BMS1 Ribosome biogenesis protein BMS1 homolog in Homo sapiens (entries 1 to 233 of 701)

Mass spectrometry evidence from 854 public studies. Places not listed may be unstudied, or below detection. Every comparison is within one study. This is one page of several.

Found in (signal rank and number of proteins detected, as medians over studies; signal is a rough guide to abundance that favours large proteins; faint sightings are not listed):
• RC-K8 cells — no. 240 of 7800 (1 study)
• D283 Med cells — no. 330 of 9600 (1 study)
• KYSE-270 cells — no. 420 of 8300 (1 study)
• RCC4 cells — no. 460 of 6300 (1 study)
• NCI-H929 cells — no. 560 of 8500 (1 study)
• cultured breast cell line — no. 510 of 6900 (1 study)
• carotid artery — no. 290 of 2200 (1 study)
• JJN-3 cells — no. 630 of 8400 (1 study)
• OCI-Ly1 cells — no. 660 of 7900 (1 study)
• Flp-In T-REx 293 cells — no. 680 of 8300 (1 study)
• NALM-6 cells — no. 710 of 8100 (1 study)
• LS180 cells — no. 940 of 11000 (1 study)
• SNU-C5 cells (Homo sapiens with Escherichia coli) — no. 880 of 9100 (1 study)
• SU.86.86 cells — no. 820 of 7900 (1 study)
• 293T cells (Homo sapiens with Severe acute respiratory syndrome coronavirus 2) — no. 820 of 7600 (1 study)
• MDA-MB-231-LM2 cells — no. 720 of 5600 (1 study)
• LM2 cells — no. 840 of 7400 (1 study)
• HEL cells — no. 730 of 5500 (1 study)
• N/TERT-1 keratinocytes — no. 830 of 6900 (1 study)
• embryoid bodies — no. 860 of 7200 (1 study)
• OV231 cells — no. 870 of 7200 (1 study)
• A549 cells (Homo sapiens with Simian adenovirus Y25 with Severe acute respiratory syndrome coronavirus 2) — no. 830 of 6400 (1 study)
• fibroblasts (Homo sapiens with Human betaherpesvirus 5) — no. 860 of 6900 (1 study)
• SNU-C5 cells — no. 930 of 8000 (1 study)
• MEL202 R625G-DEG cells — no. 940 of 7900 (1 study)
• GP2d cells — no. 870 of 6200 (1 study)
• KBM-7 cells — no. 980 of 7500 (1 study)
• ovarian clear cell carcinoma cells — no. 900 of 6100 (1 study)
• A549 cells (Homo sapiens with Human adenovirus C serotype 5) — no. 900 of 5600 (1 study)
• 1BR3-hTERT cells — no. 1000 of 7400 (1 study)
• HD-MB03 cells — no. 820 of 4300 (2 studies, 310 to 1300)
• embryonic stem cells — no. 1100 of 7100 (6 studies, 490 to 3200)
• proximal tubular epithelial cells — no. 1000 of 6400 (1 study)
• LP-1 cells — no. 1200 of 8100 (1 study)
• RKO cells — no. 980 of 5600 (8 studies, middle half 880 to 1200)
• urothelial cells — no. 1100 of 7500 (1 study)
• urothelial cells (Homo sapiens with BK polyomavirus) — no. 1100 of 7500 (1 study)
• CHP-212 cells — no. 580 of 1900 (1 study)
• 293T cells — no. 980 of 5400 (2 studies, 820 to 1100)
• TIG-3 cells — no. 1100 of 6700 (1 study)
• pancreatic cancer cells — no. 1100 of 6300 (3 studies, 450 to 1700)
• 451Lu cells — no. 850 of 4000 (1 study)
• cultured cancer cells — no. 1200 of 8300 (1 study)
• HFFF-TERT fibroblasts (Homo sapiens with Human betaherpesvirus 5) — no. 1100 of 7000 (2 studies, 940 to 1300)
• 1321N1 cells — no. 1400 of 11000 (1 study)
• NCI-H1568 cells — no. 1200 of 7200 (1 study)
• BT-20 cells — no. 1300 of 8100 (1 study)
• TEX cells — no. 1200 of 6800 (1 study)
• KCNR cells — no. 1300 of 8700 (1 study)
• T2 cells — no. 980 of 4700 (1 study)
• breast cell lines — no. 690 of 2300 (1 study)
• PEO1 cells — no. 1100 of 6300 (1 study)
• KMS-34 cells — no. 980 of 4700 (1 study)
• LNCaP AI cells — no. 1200 of 6700 (1 study)
• stem cell-derived cerebral organoids — no. 1100 of 5600 (1 study)
• Huh7 cells (Homo sapiens with MERS coronavirus) — no. 1200 of 6900 (1 study)
• TT cells — no. 1300 of 8100 (1 study)
• acute myeloid leukemia cells — no. 960 of 4300 (1 study)
• foreskin fibroblasts — no. 1300 of 7200 (1 study)
• HCT116 cells — no. 1100 of 5400 (32 studies, middle half 890 to 1500)
• prostate cancer cells — no. 1300 of 7100 (3 studies, 940 to 2000)
• KM12L4a cells — no. 1100 of 5600 (1 study)
• SK-N-BE(2) cells (Homo sapiens with Human alphaherpesvirus 3) — no. 1100 of 5600 (1 study)
• cancer cell lines — no. 1300 of 6900 (2 studies, 860 to 1700)
• PSN1 cells — no. 1400 of 8900 (1 study)
• iPSC-derived cardiomyocytes — no. 1400 of 8600 (2 studies, 1300 to 1600)
• neural progenitor cells — no. 1300 of 7300 (3 studies, 1300 to 3200)
• HMC3 cells — no. 1400 of 8100 (2 studies, 1400 to 1500)
• T-REx-293 cells — no. 1400 of 7100 (2 studies, 1200 to 1500)
• induced pluripotent stem cells — no. 1400 of 7300 (18 studies, middle half 1100 to 1600)
• ERα-CALUX cells — no. 1100 of 4700 (1 study)
• HMy2.C1R cells — no. 1400 of 7700 (1 study)
• COR-L24 cells — no. 1500 of 8500 (1 study)
• A549-ACE2 cells — no. 1200 of 5700 (3 studies, 880 to 2400)
• HT-1080 cells — no. 1200 of 5000 (5 studies, 600 to 3400)
• CD4+ T cells — no. 1500 of 7700 (2 studies, 590 to 2300)
• OPM-2 cells — no. 1500 of 8100 (1 study)
• A549-ACE2 cells (Homo sapiens with Severe acute respiratory syndrome coronavirus 2) — no. 1200 of 5700 (3 studies, 1000 to 2500)
• tumor pericytes — no. 1200 of 5600 (1 study)
• MD55A3 cells — no. 1500 of 7700 (1 study)
• SUM159PT cells — no. 1200 of 5600 (6 studies, 700 to 2100)
• fibroblasts (Homo sapiens with Murine respirovirus) — no. 1400 of 7300 (1 study)
• U2OS cells — no. 1200 of 4800 (20 studies, middle half 850 to 1400)
• VCaP cells — no. 1400 of 7100 (1 study)
• MIA PaCa-2 cells — no. 1300 of 6100 (9 studies, middle half 990 to 1700)
• fibroblasts — no. 1400 of 7300 (3 studies, 1400 to 1700)
• iPSC-derived cardiac cells — no. 1400 of 6800 (1 study)
• HAP1 cells — no. 1400 of 7000 (12 studies, middle half 780 to 2000)
• MDA-MB-435 cells — no. 770 of 2000 (1 study)
• naive pluripotent stem cells — no. 1100 of 4300 (1 study)
• HL-60 cells — no. 1300 of 5500 (4 studies, 800 to 1800)
• colorectal cancer organoids — no. 1400 of 6300 (2 studies, 1300 to 1500)
• trophectoderm-like cells — no. 1600 of 8600 (1 study)
• DAOY cells — no. 1500 of 7000 (1 study)
• low-grade serous ovarian cancer cells — no. 1000 of 3400 (1 study)
• SK-BR-3 cells — no. 1300 of 5700 (2 studies, 570 to 2100)
• PLB-985 cells — no. 1400 of 5900 (1 study)
• SK-MEL-28 cells — no. 1800 of 11000 (1 study)
• OMM2.3 cells — no. 1000 of 3300 (1 study)
• Huh7 cells (Homo sapiens with Severe acute respiratory syndrome coronavirus 2) — no. 1400 of 5900 (2 studies, 1100 to 1700)
• OVCAR-8 cells — no. 1400 of 6000 (1 study)
• OCI cells — no. 970 of 2900 (1 study)
• PC-3 and PC-3M cells — no. 930 of 2600 (1 study)
• renal proximal tubular epithelial cells — no. 1600 of 7500 (1 study)
• MAST109 cells — no. 1700 of 8700 (1 study)
• SW620 cells — no. 1500 of 6500 (5 studies, 1100 to 3100)
• renal proximal tubular epithelial cells (Homo sapiens with BK polyomavirus) — no. 1600 of 7500 (1 study)
• A673 cells — no. 1400 of 5900 (2 studies, 750 to 2100)
• OVCAR-3 cells — no. 1700 of 8700 (2 studies, 1300 to 2200)
• SK-MEL-147 cells — no. 1600 of 8000 (1 study)
• MDA-MB-468 cells — no. 1500 of 6200 (4 studies, 790 to 1600)
• RD cells — no. 1600 of 7700 (2 studies, 1100 to 2200)
• QBI-293 cells — no. 1600 of 7000 (1 study)
• KM12 cells — no. 1400 of 5500 (2 studies, 720 to 2000)
• T24 cells — no. 1600 of 7700 (2 studies, 760 to 2500)
• A431 cells — no. 1700 of 8000 (2 studies, 1400 to 1900)
• OV81.2 cells — no. 1600 of 7200 (1 study)
• UM-UC-3 cells — no. 1400 of 5200 (1 study)
• LUHMES cells — no. 1300 of 4700 (2 studies)
• VL-17A cells — no. 1500 of 6100 (1 study)
• A549-hACE2 cells — no. 1600 of 6700 (1 study)
• JeKo-1 cells — no. 1400 of 5500 (1 study)
• BLM cells — no. 1700 of 7700 (1 study)
• NCI-H660 cells — no. 1900 of 9500 (1 study)
• kidney tubular epithelial cells — no. 1900 of 9200 (1 study)
• SIG-M5 cells — no. 1500 of 5800 (1 study)
• HaCaT cells — no. 1600 of 7100 (4 studies, 960 to 2700)
• iPS cells — no. 1100 of 3400 (5 studies, 890 to 1800)
• Hs 578T cells — no. 1500 of 5600 (2 studies, 1300 to 1700)
• A549-hACE2 cells (Homo sapiens with Severe acute respiratory syndrome coronavirus 2) — no. 1600 of 6700 (1 study)
• RH36 cells — no. 1300 of 4300 (1 study)
• MelJuSo cells — no. 1400 of 5000 (2 studies, 1200 to 1600)
• T-ALL cells — no. 1400 of 4800 (2 studies, 1100 to 1700)
• U-87 MG cells — no. 1700 of 7400 (3 studies, 1600 to 1800)
• K562 cells — no. 1600 of 6200 (19 studies, middle half 1100 to 1900)
• SH-SY5Y cells — no. 1700 of 7500 (12 studies, middle half 1300 to 2400)
• HPAC cells — no. 1600 of 6100 (1 study)
• fibroblasts (Homo sapiens with human cytomegalovirus) — no. 1600 of 6600 (1 study)
• LNCaP cells — no. 1600 of 6000 (7 studies, 1100 to 2600)
• SD-1 cells — no. 1500 of 5700 (1 study)
• MEG-01 cells — no. 1700 of 7300 (2 studies, 1600 to 1800)
• OCI-AML2 cells — no. 1500 of 5200 (2 studies, 1100 to 1900)
• H4 cells — no. 1500 of 5100 (1 study)
• A431/CCKBR cells — no. 1200 of 3500 (1 study)
• MOLT-4 cells — no. 1500 of 5600 (2 studies)
• HEK293T cells (Homo sapiens with Human immunodeficiency virus 1) — no. 610 of 880 (1 study)
• HEL92.1.7 cells — no. 1600 of 5800 (1 study)
• urothelial tumoroids — no. 1300 of 3800 (1 study)
• MCF-7 cells — no. 1600 of 6100 (22 studies, middle half 1200 to 2100)
• SW480 and SW620 cells — no. 1300 of 3700 (1 study)
• A375 cells — no. 1600 of 6000 (13 studies, middle half 1000 to 1900)
• 22Rv1 cells — no. 1500 of 5200 (7 studies, 1000 to 3100)
• pluripotent stem cells — no. 1600 of 5600 (1 study)
• HEK293 cells — no. 1600 of 6100 (43 studies, middle half 1100 to 2000)
• imBMEP-A cells — no. 1200 of 3500 (1 study)
• Mast97 cells — no. 2000 of 8700 (1 study)
• DU145 cells — no. 1700 of 6200 (2 studies, 920 to 2400)
• SKOV3-IP1 cells — no. 1700 of 6300 (1 study)
• SNU-423 cells — no. 1700 of 6600 (1 study)
• A549 cells — no. 1700 of 6300 (24 studies, middle half 1300 to 2100)
• iPSC-derived neural cells — no. 2000 of 8300 (1 study)
• gastric cancer cell lines — no. 1900 of 7500 (1 study)
• A549 cells (Homo sapiens with Influenza B virus) — no. 1600 of 5300 (1 study)
• ARPE-19 cells — no. 2000 of 8300 (1 study)
• low-grade serous ovarian carcinoma cell lines — no. 1600 of 5500 (1 study)
• RPMI-8226 cells — no. 1700 of 6200 (2 studies, 1200 to 2200)
• HFFF-TERT fibroblasts (Homo sapiens with Vaccinia virus) — no. 1800 of 6900 (2 studies, 1600 to 2000)
• HCCLM3 cells — no. 1700 of 5800 (1 study)
• Hep3B2.1-7 cells — no. 1800 of 6600 (1 study)
• mesenchymal stem cells — no. 1800 of 6900 (2 studies, 1400 to 2300)
• PC-3 cells — no. 1800 of 6900 (7 studies, 1100 to 2700)
• Expi293F cells — no. 1300 of 3400 (1 study)
• SKM-1 cells — no. 1700 of 6000 (1 study)
• HFFF-TERT fibroblasts — no. 1800 of 6900 (2 studies, 1600 to 2100)
• GAMG cells — no. 1900 of 7000 (2 studies, 1700 to 2000)
• SCaBER cells — no. 1600 of 5400 (1 study)
• MCF10A cells — no. 1700 of 6000 (8 studies, middle half 1400 to 2000)
• HEK293T cells — no. 1700 of 5600 (38 studies, middle half 1000 to 2200)
• MO3.13 cells — no. 920 of 1700 (1 study)
• iPSC-derived endothelial cells — no. 1800 of 6700 (1 study)
• CD34+ hematopoietic stem/progenitor cells — no. 1900 of 7000 (1 study)
• KG-1 cells — no. 1700 of 6000 (1 study)
• Flp-In 293 cells — no. 2000 of 7700 (1 study)
• HaCaT cells (Homo sapiens with Human alphaherpesvirus 1) — no. 1700 of 5800 (1 study)
• HPNE cells — no. 1600 of 4900 (1 study)
• hESC-derived organoids — no. 1900 of 7200 (1 study)
• HPAF-II cells — no. 1600 of 4900 (1 study)
• OCI-AML5 cells — no. 1700 of 5900 (1 study)
• A549 cells (Homo sapiens with Influenza A virus) — no. 1900 of 7100 (4 studies, 730 to 3300)
• Jurkat cells — no. 1800 of 6200 (17 studies, middle half 1600 to 2100)
• A1847 cells — no. 1500 of 4400 (1 study)
• U1 cells (Homo sapiens with Human immunodeficiency virus 1) — no. 1800 of 6400 (1 study)
• EOL-1 cells — no. 1800 of 5900 (1 study)
• LS1034 cells — no. 2000 of 7900 (1 study)
• colon cancer cells — no. 1800 of 6100 (1 study)
• Huh7 cells — no. 2000 of 7300 (10 studies, middle half 1600 to 3000)
• umbilical vein endothelial cells — no. 1800 of 5900 (3 studies, 720 to 3400)
• A2780 cells — no. 2000 of 7300 (3 studies, 1500 to 2200)
• U937 cells — no. 1700 of 5400 (6 studies, 840 to 2000)
• ME-1 cells — no. 1800 of 5800 (1 study)
• UT-7 cells — no. 1800 of 5900 (1 study)
• HBEC3-KT cells — no. 1600 of 4600 (1 study)
• EGI-1 cells — no. 1800 of 5800 (1 study)
• IGROV1 cells — no. 1700 of 5200 (1 study)
• NCI-H1975 cells — no. 1700 of 5500 (2 studies, 1400 to 2100)
• HUVEC — no. 2000 of 7500 (4 studies, 1800 to 2600)
• NCI-H1650 cells — no. 1400 of 3300 (1 study)
• CuFi-5 cells — no. 1400 of 3700 (1 study)
• ES-2 cells — no. 1600 of 4800 (1 study)
• Kasumi-1 cells — no. 1600 of 4500 (3 studies, 980 to 2400)
• DLD-1 cells — no. 1500 of 3800 (9 studies, middle half 1400 to 1900)
• KG-1a cells — no. 1800 of 6000 (1 study)
• SW48 cells — no. 1400 of 3400 (1 study)
• HT-29 cells — no. 2000 of 7100 (6 studies, 820 to 2700)
• A-498 cells — no. 1700 of 5300 (2 studies, 1600 to 1900)
• brain endothelial cells — no. 2200 of 8500 (1 study)
• CHME3 cells — no. 1500 of 3800 (1 study)
• MDA-MB-231 cells — no. 1700 of 5000 (28 studies, middle half 1400 to 2200)
• H9 embryonic stem cells — no. 1600 of 4600 (1 study)
• metastatic pancreatic ductal adenocarcinoma tumor — no. 2000 of 7000 (1 study)
• peripheral blood AML blasts — no. 1800 of 5500 (1 study)
• HepG2 cells — no. 1900 of 6200 (19 studies, middle half 1500 to 2400)
• naive T cells — no. 1800 of 5400 (1 study)
• glioma stem cells — no. 2000 of 7000 (3 studies, 1400 to 3500)
• SET-2 cells — no. 1900 of 5900 (1 study)
• liver sinusoidal endothelial cells — no. 2000 of 6800 (1 study)
• LM3 cells — no. 1800 of 5300 (1 study)
• PNT1A cells — no. 1800 of 5300 (1 study)
• HFFF-TERT fibroblasts (Homo sapiens with human cytomegalovirus) — no. 1900 of 5800 (1 study)
• bone marrow mesenchymal stem cells — no. 2100 of 7100 (1 study)
• ACHN cells — no. 1500 of 3400 (1 study)
• NCI-H23 cells — no. 1900 of 5400 (2 studies, 1200 to 2500)
• kidney endothelial cells — no. 2300 of 8500 (1 study)